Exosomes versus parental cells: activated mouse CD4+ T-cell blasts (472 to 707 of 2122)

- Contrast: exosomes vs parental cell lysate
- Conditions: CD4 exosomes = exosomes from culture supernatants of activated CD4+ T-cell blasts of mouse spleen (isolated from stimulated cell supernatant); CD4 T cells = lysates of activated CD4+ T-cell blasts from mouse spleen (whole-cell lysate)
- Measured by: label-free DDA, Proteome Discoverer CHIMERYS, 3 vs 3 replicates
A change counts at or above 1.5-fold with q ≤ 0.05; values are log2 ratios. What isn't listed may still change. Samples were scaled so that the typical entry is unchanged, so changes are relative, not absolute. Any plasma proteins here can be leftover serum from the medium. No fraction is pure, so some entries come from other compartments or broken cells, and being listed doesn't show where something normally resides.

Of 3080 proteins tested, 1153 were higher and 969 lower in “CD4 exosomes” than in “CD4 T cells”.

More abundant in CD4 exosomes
gene	protein	log2_fold_change	q
Clta	Clathrin light chain A	+5.5	0.0002
Rap2c	Ras-related protein Rap-2c	+5.5	4e-06
Neu3	Sialidase-3	+5.5	0.0003
Bub1b	Mitotic checkpoint serine/threonine-protein kinase BUB1 beta	+5.5	1e-05
Tbc1d10a	TBC1 domain family member 10A	+5.5	4e-05
Gnb2	Guanine nucleotide-binding protein G(I)/G(S)/G(T) subunit beta-2	+5.5	2e-05
Atp11b	Phospholipid-transporting ATPase IF	+5.4	8e-06
Ifng	Interferon gamma	+5.4	2e-05
Slc7a1	High affinity cationic amino acid transporter 1	+5.4	0.0003
Plxnb2	Plexin-B2	+5.4	0.0001
Mink1	Misshapen-like kinase 1	+5.4	0.0002
Cd4	T-cell surface glycoprotein CD4	+5.4	9e-06
Atp1a1	Sodium/potassium-transporting ATPase subunit alpha-1	+5.4	8e-06
Slc29a1	Equilibrative nucleoside transporter 1	+5.3	8e-06
Tnfsf11	Tumor necrosis factor ligand superfamily member 11	+5.3	2e-05
Prdx2	Peroxiredoxin-2	+5.3	2e-05
Wdr73	Integrator complex assembly factor WDR73	+5.3	0.001
Hvcn1	Voltage-gated hydrogen channel 1	+5.3	0.0001
Slamf1	Signaling lymphocytic activation molecule	+5.3	1e-05
Ltb4r	Leukotriene B4 receptor 1	+5.3	0.0001
Notch2	Neurogenic locus notch homolog protein 2	+5.2	0.0001
Ttc7a	Tetratricopeptide repeat protein 7A	+5.2	0.0002
Uap1	UDP-N-acetylhexosamine pyrophosphorylase	+5.2	0.0002
Gpc1	Glypican-1	+5.2	0.002
Irgm2	Immunity-related GTPase family M protein 2	+5.2	0.0006
Slc1a4	Neutral amino acid transporter A	+5.2	0.0002
Ehd3	EH domain-containing protein 3	+5.2	0.0007
Thbs1	Thrombospondin-1	+5.2	2e-05
Rpl32	Large ribosomal subunit protein eL32	+5.2	0.0001
H2-K1	H-2 class I histocompatibility antigen, K-B alpha chain	+5.1	6e-05
Srgap2	SLIT-ROBO Rho GTPase-activating protein 2	+5.1	1e-05
Cd6	T-cell differentiation antigen CD6	+5.1	1e-05
Itgb2	Integrin beta-2	+5.1	8e-06
Slco3a1	Solute carrier organic anion transporter family member 3A1	+5.1	0.001
Tmem30a	Cell cycle control protein 50A	+5.1	1e-05
Ptprj	Receptor-type tyrosine-protein phosphatase eta	+5.1	0.0005
Dag1	Dystroglycan 1	+5.1	0.03
Kras	GTPase KRas	+5.1	0.0005
Sema7a	Semaphorin-7A	+5.0	3e-05
Gimap3	GTPase IMAP family member 3	+5.0	0.0008
Igf2r	Cation-independent mannose-6-phosphate receptor	+5.0	5e-05
S100a10	Protein S100-A10	+5.0	0.0002
Chmp3	Charged multivesicular body protein 3	+5.0	8e-06
Ogn	Mimecan	+5.0	0.0001
F2rl1	Proteinase-activated receptor 2	+5.0	0.0002
Cd84	SLAM family member 5	+5.0	3e-05
Atp11c	Phospholipid-transporting ATPase 11C	+5.0	0.0007
Riok1	Serine/threonine-protein kinase RIO1	+5.0	3e-05
Gltp	Glycolipid transfer protein	+4.9	7e-06
Cd69	Early activation antigen CD69	+4.9	0.0003
Epb41	Protein 4.1	+4.9	0.002
Ccr4	C-C chemokine receptor type 4	+4.9	1e-05
Gng5	Guanine nucleotide-binding protein G(I)/G(S)/G(O) subunit gamma-5	+4.9	0.0003
Gmip	GEM-interacting protein	+4.9	2e-05
Tnfrsf9	Tumor necrosis factor receptor superfamily member 9	+4.9	0.002
Lin7c	Protein lin-7 homolog C	+4.9	2e-05
Rap1b	Ras-related protein Rap-1b	+4.9	0.0001
Ostf1	Osteoclast-stimulating factor 1	+4.9	3e-05
Naa10	N-alpha-acetyltransferase 10	+4.9	6e-05
Mfge8	Lactadherin	+4.8	0.0003
Golm1	Golgi membrane protein 1	+4.8	9e-05
Myo5b	Unconventional myosin-Vb	+4.8	3e-05
Gnaq	Guanine nucleotide-binding protein G(q) subunit alpha	+4.8	0.0004
Mapk14	Mitogen-activated protein kinase 14	+4.8	2e-05
Vps4a	Vacuolar protein sorting-associated protein 4A	+4.8	2e-05
Ptprc	Receptor-type tyrosine-protein phosphatase C	+4.8	6e-06
Nat10	RNA cytidine acetyltransferase	+4.8	2e-05
Rab14	Ras-related protein Rab-14	+4.8	7e-06
Rps7	Small ribosomal subunit protein eS7	+4.8	0.0002
Slc38a2	Sodium-coupled neutral amino acid symporter 2	+4.8	6e-05
Mtmr1	Phosphatidylinositol-3-phosphate phosphatase MTMR1	+4.8	2e-05
Cdc42	Cell division control protein 42 homolog	+4.7	5e-05
Srbd1	S1 RNA-binding domain-containing protein 1	+4.7	0.0001
H2-Q7	H-2 class I histocompatibility antigen, Q7 alpha chain	+4.7	2e-05
Akr7a2	Aflatoxin B1 aldehyde reductase member 2	+4.7	0.0004
Cep55	Centrosomal protein of 55 kDa	+4.7	0.0002
Selenbp1	Methanethiol oxidase	+4.7	0.0002
Arfgef2	Brefeldin A-inhibited guanine nucleotide-exchange protein 2	+4.7	8e-05
Hycc1	Hyccin	+4.7	4e-05
Flna	Filamin-A	+4.7	0.0002
Sacm1l	Phosphatidylinositol-3-phosphatase SAC1	+4.7	2e-05
Rab22a	Ras-related protein Rab-22A	+4.7	0.0001
Tnfrsf4	Tumor necrosis factor receptor superfamily member 4	+4.7	0.004
Cnp	2',3'-cyclic-nucleotide 3'-phosphodiesterase	+4.7	6e-06
Tfrc	Transferrin receptor protein 1	+4.7	3e-06
Plekho2	Pleckstrin homology domain-containing family O member 2	+4.7	0.0003
Ncstn	Nicastrin	+4.6	0.0002
Gnai3	Guanine nucleotide-binding protein G(i) subunit alpha-3	+4.6	5e-06
Nckap1l	Nck-associated protein 1-like	+4.6	6e-06
Tmc8	Transmembrane channel-like protein 8	+4.6	0.0006
Tnip1	TNFAIP3-interacting protein 1	+4.6	0.002
Rhoh	Rho-related GTP-binding protein RhoH	+4.6	6e-05
Tgfb1	Transforming growth factor beta-1 proprotein	+4.6	0.002
Rhof	Rho-related GTP-binding protein RhoF	+4.6	0.0002
Flvcr1	Choline/ethanolamine transporter FLVCR1	+4.6	0.0003
Glipr1	Glioma pathogenesis-related protein 1	+4.6	0.005
Nedd4l	E3 ubiquitin-protein ligase NEDD4-like	+4.6	0.0004
Ifitm3	Interferon-induced transmembrane protein 3	+4.6	7e-05
Tax1bp1	Tax1-binding protein 1 homolog	+4.6	3e-05
Maff	Transcription factor MafF	+4.6	0.0002
Psme4	Proteasome activator complex subunit 4	+4.5	0.0003
Bspry	B box and SPRY domain-containing protein	+4.5	2e-05
Snx9	Sorting nexin-9	+4.5	9e-05
Jaml	Junctional adhesion molecule-like	+4.5	0.0002
Uchl1	Ubiquitin carboxyl-terminal hydrolase isozyme L1	+4.5	7e-05
QNG1	Queuosine 5'-phosphate N-glycosylase/hydrolase	+4.5	2e-05
Selenot	Thioredoxin reductase-like selenoprotein T	+4.5	3e-05
Bcs1l	Mitochondrial chaperone BCS1	+4.5	0.0001
Anxa6	Annexin A6	+4.5	8e-06
Rhog	Rho-related GTP-binding protein RhoG	+4.5	6e-06
Clcn3	H(+)/Cl(-) exchange transporter 3	+4.5	5e-05
Tgfbr2	TGF-beta receptor type-2	+4.4	1e-05
Entpd1	Ectonucleoside triphosphate diphosphohydrolase 1	+4.4	0.001
Rheb	GTP-binding protein Rheb	+4.4	0.0002
Niban2	Protein Niban 2	+4.4	0.0004
Arpc1a	Actin-related protein 2/3 complex subunit 1A	+4.4	2e-05
Slc20a1	Sodium-dependent phosphate transporter 1	+4.4	0.0002

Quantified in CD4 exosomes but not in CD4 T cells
gene	protein_name	replicates_detected
Llgl2	LLGL scribble cell polarity complex component 2	3/3
Ccdc22	Coiled-coil domain-containing protein 22	3/3

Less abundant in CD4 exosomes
symbol	protein_name	log2_fold_change	q
Trip4	Activating signal cointegrator 1	-4.4	9e-05
Mrps30	Large ribosomal subunit protein mL65	-4.4	0.0004
Cox5a	Cytochrome c oxidase subunit 5A, mitochondrial	-4.4	0.02
Txndc5	Thioredoxin domain-containing protein 5	-4.4	0.02
Cops2	COP9 signalosome complex subunit 2	-4.3	0.0004
Imp4	U3 small nucleolar ribonucleoprotein protein IMP4	-4.3	0.002
Inpp4b	Type II inositol 3,4-bisphosphate 4-phosphatase	-4.3	4e-05
Pbrm1	Protein polybromo-1	-4.3	6e-05
Prkab1	5'-AMP-activated protein kinase subunit beta-1	-4.3	0.0001
Ankrd44	Serine/threonine-protein phosphatase 6 regulatory ankyrin repeat subunit B	-4.3	0.0002
Tubgcp3	Gamma-tubulin complex component 3	-4.3	0.0009
Fam162a	Protein FAM162A	-4.3	0.0005
Dnajb11	DnaJ homolog subfamily B member 11	-4.3	0.01
Nop53	Ribosome biogenesis protein NOP53	-4.3	0.0008
Ssr4	Translocon-associated protein subunit delta	-4.3	0.006
Timm44	Mitochondrial import inner membrane translocase subunit TIM44	-4.3	0.0002
Naa25	N-alpha-acetyltransferase 25, NatB auxiliary subunit	-4.3	0.0005
Nans	N-acetylneuraminate-9-phosphate synthase	-4.3	0.0002
Bcat2	Branched-chain-amino-acid aminotransferase, mitochondrial	-4.2	0.0002
Nup133	Nuclear pore complex protein Nup133	-4.2	3e-05
Sart3	Spliceosome associated factor 3, U4/U6 recycling protein	-4.2	0.002
Map4	Microtubule-associated protein 4	-4.2	0.0002
Dtymk	Thymidylate kinase	-4.2	0.0008
Mcm5	DNA replication licensing factor MCM5	-4.2	6e-05
Gmps	GMP synthase [glutamine-hydrolyzing]	-4.2	0.01
Timm23	Mitochondrial import inner membrane translocase subunit Tim23	-4.2	0.0007
Macroh2a1	Core histone macro-H2A.1	-4.2	0.0002
Dhx15	ATP-dependent RNA helicase DHX15	-4.2	0.0002
Tacc3	Transforming acidic coiled-coil-containing protein 3	-4.2	0.0002
Suv39h1	Histone-lysine N-methyltransferase SUV39H1	-4.2	0.0005
Bclaf1	Bcl-2-associated transcription factor 1	-4.1	0.0004
Sfxn3	Sideroflexin-3	-4.1	0.0003
Get3	ATPase GET3	-4.1	0.0002
Ppil2	RING-type E3 ubiquitin-protein ligase PPIL2	-4.1	0.02
Pola1	DNA polymerase alpha catalytic subunit	-4.1	0.04
Otud7b	OTU domain-containing protein 7B	-4.1	0.02
Hmgb1	High mobility group protein B1	-4.1	0.03
Septin6	Septin-6	-4.1	0.0003
Me2	NAD-dependent malic enzyme, mitochondrial	-4.1	0.0002
Cyb5a	Cytochrome b5	-4.0	0.001
Acadl	Long-chain specific acyl-CoA dehydrogenase, mitochondrial	-4.0	0.002
Ptpn1	Tyrosine-protein phosphatase non-receptor type 1	-4.0	8e-05
Pdlim1	PDZ and LIM domain protein 1	-4.0	0.0008
Bop1	Ribosome biogenesis protein BOP1	-4.0	8e-05
Rpa3	Replication protein A 14 kDa subunit	-4.0	0.0004
Kif20a	Kinesin-like protein KIF20A	-4.0	0.0004
Ythdf2	YTH domain-containing family protein 2	-4.0	0.001
Pdhb	Pyruvate dehydrogenase E1 component subunit beta, mitochondrial	-4.0	0.0001
Lsm3	U6 snRNA-associated Sm-like protein LSm3	-4.0	0.0007
Aurkb	Aurora kinase B	-4.0	6e-05
Zc3h15	Zinc finger CCCH domain-containing protein 15	-4.0	0.003
Ddx6	Probable ATP-dependent RNA helicase DDX6	-4.0	0.01
Timm17b	Mitochondrial import inner membrane translocase subunit Tim17-B	-4.0	0.002
Wdr12	Ribosome biogenesis protein WDR12	-4.0	0.001
Snx1	Sorting nexin-1	-4.0	0.007
Sec23ip	SEC23-interacting protein	-4.0	0.003
Elp1	Elongator complex protein 1	-3.9	0.001
Tars2	Threonine--tRNA ligase, mitochondrial	-3.9	0.0009
Rbm14	RNA-binding protein 14	-3.9	0.0003
Rif1	Telomere-associated protein RIF1	-3.9	0.0001
Ccnb1	G2/mitotic-specific cyclin-B1	-3.9	0.0001
G3bp1	Ras GTPase-activating protein-binding protein 1	-3.9	0.01
Cwc22	Pre-mRNA-splicing factor CWC22 homolog	-3.9	0.003
Get4	Golgi to ER traffic protein 4 homolog	-3.9	0.0002
Fnta	Protein farnesyltransferase/geranylgeranyltransferase type-1 subunit alpha	-3.9	0.0006
Znf207	BUB3-interacting and GLEBS motif-containing protein ZNF207	-3.9	0.0006
Msh2	DNA mismatch repair protein Msh2	-3.9	0.001
Nle1	Notchless protein homolog 1	-3.9	0.0001
Cert1	Ceramide transfer protein	-3.9	0.002
Akap8	A-kinase anchor protein 8	-3.9	4e-05
Ctss	Cathepsin S	-3.9	0.0003
Wdr4	tRNA (guanine-N(7)-)-methyltransferase non-catalytic subunit WDR4	-3.9	0.0006
Ccar2	Cell cycle and apoptosis regulator protein 2	-3.9	0.0002
Gys1	Glycogen [starch] synthase, muscle	-3.9	0.0003
Dcaf13	DDB1- and CUL4-associated factor 13	-3.8	0.0008
Sun2	SUN domain-containing protein 2	-3.8	6e-05
Pds5b	Sister chromatid cohesion protein PDS5 homolog B	-3.8	0.001
Abcf2	ATP-binding cassette sub-family F member 2	-3.8	0.0002
Srpk1	SRSF protein kinase 1	-3.8	4e-05
Incenp	Inner centromere protein	-3.8	0.0002
Mrfap1	MORF4 family-associated protein 1	-3.8	0.003
Gtf2i	General transcription factor II-I	-3.8	4e-05
Dck	Deoxycytidine kinase	-3.8	0.0001
Atad1	Outer mitochondrial transmembrane helix translocase	-3.8	0.0004
FAM120A	Constitutive coactivator of PPAR-gamma-like protein 1	-3.8	0.0003
Smg8	Nonsense-mediated mRNA decay factor SMG8	-3.8	5e-05
Lsg1	Large subunit GTPase 1 homolog	-3.8	0.003
Med14	Mediator of RNA polymerase II transcription subunit 14	-3.8	0.0003
Fnbp4	Formin-binding protein 4	-3.8	0.0006
Pum2	Pumilio homolog 2	-3.8	0.0009
Naa50	N-alpha-acetyltransferase 50	-3.7	0.004
Setd3	Actin-histidine N-methyltransferase	-3.7	0.02
Slfn2	Schlafen family member 2	-3.7	0.0005
Nif3l1	NIF3-like protein 1	-3.7	0.003
Runx3	Runt-related transcription factor 3	-3.7	0.0006
Rps27l	Small ribosomal subunit protein eS27-like	-3.7	0.004
Tia1	Cytotoxic granule associated RNA binding protein TIA1	-3.7	0.0007
Tram1	Translocating chain-associated membrane protein 1	-3.7	0.0007
Fam50a	Protein FAM50A	-3.7	0.0007
Fus	RNA-binding protein FUS	-3.7	0.02
Cops6	COP9 signalosome complex subunit 6	-3.7	0.01
Smarcc1	SWI/SNF complex subunit SMARCC1	-3.7	0.01
Wars1	Tryptophan--tRNA ligase, cytoplasmic	-3.7	0.0002
Arfgap2	ADP-ribosylation factor GTPase-activating protein 2	-3.7	0.0002
Trmt2a	tRNA (uracil-5-)-methyltransferase homolog A	-3.7	0.0005
Xrn2	5'-3' exoribonuclease 2	-3.7	0.04
Atrx	Transcriptional regulator ATRX	-3.6	0.003
Ltn1	E3 ubiquitin-protein ligase listerin	-3.6	0.004
Spcs1	Signal peptidase complex subunit 1	-3.6	0.0007
Tnpo1	Transportin-1	-3.6	0.01
Fbxl8	F-box/LRR-repeat protein 8	-3.6	0.0006
Znrd2	Protein ZNRD2	-3.6	0.006
Pak2	Serine/threonine-protein kinase PAK 2	-3.6	5e-06
Pik3r4	Phosphoinositide 3-kinase regulatory subunit 4	-3.6	0.009
Nol10	Nucleolar protein 10	-3.6	0.0007
Tmem109	Voltage-gated monoatomic cation channel TMEM109	-3.6	0.0007
Armc10	Armadillo repeat-containing protein 10	-3.6	0.0009